Title: LOC100795532 (FGGY carbohydrate kinase domain-containing protein) in Glycine max

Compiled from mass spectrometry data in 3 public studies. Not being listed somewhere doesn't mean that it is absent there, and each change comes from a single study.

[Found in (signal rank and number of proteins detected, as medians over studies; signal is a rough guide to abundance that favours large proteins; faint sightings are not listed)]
leaf; rank 1800 of 7200 (1 study)
seed; rank 2300 of 3500 (1 study)
alternative protein food; rank 2600 of 4300 (1 study)